# Endoplasmic reticulum lectin 1 (Dmel\CG6766) in Drosophila melanogaster

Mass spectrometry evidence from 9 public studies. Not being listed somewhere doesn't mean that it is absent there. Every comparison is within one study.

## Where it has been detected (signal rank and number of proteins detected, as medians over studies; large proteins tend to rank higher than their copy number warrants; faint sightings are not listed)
male accessory gland [rank 790 of 1500 (1 study)]
head [rank 2600 of 5800 (2 studies, 2500 to 2700)]
prepupa [rank 2900 of 6900 (1 study)]
S2R+ cells [rank 2500 of 4200 (1 study)]
testis [rank 3100 of 5700 (1 study)]
larva [rank 3200 of 5100 (2 studies, 3100 to 3400)]

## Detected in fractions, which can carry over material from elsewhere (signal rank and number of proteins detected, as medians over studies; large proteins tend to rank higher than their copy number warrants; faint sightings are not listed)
S2 cells, lipid droplets [rank 900 of 4100 (1 study)]

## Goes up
Fl(2)d knockdown vs lacZ control knockdown — Drosophila S2R+ cells — 1.9× (n=4)

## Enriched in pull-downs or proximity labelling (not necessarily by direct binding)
Golgi Mgat2-TurboID vs cytosolic V5-TurboID labeling — NeutrAvidin pull-downs of biotinylated proteins from fat body of Drosophila melanogaster larvae 6 h after wing imaginal disc ablation — 760× (n=3)
ER BirA*G3-ER vs cytosolic V5-TurboID labeling — NeutrAvidin pull-downs of biotinylated proteins from fat body of Drosophila melanogaster larvae 6 h after wing imaginal disc ablation — 380× (n=3)
Golgi Mgat2-TurboID vs cytosolic V5-TurboID labeling — NeutrAvidin pull-downs of biotinylated proteins from fat body of Drosophila melanogaster larvae 0 h after wing imaginal disc ablation — 560× (n=3)
ER BirA*G3-ER vs cytosolic V5-TurboID labeling — NeutrAvidin pull-downs of biotinylated proteins from fat body of Drosophila melanogaster larvae 0 h after wing imaginal disc ablation — 160× (n=3)
Golgi Mgat2-TurboID vs lacZ without TurboID — NeutrAvidin pull-downs of biotinylated proteins from fat body of Drosophila melanogaster larvae 0 h after wing imaginal disc ablation — 130× (n=3)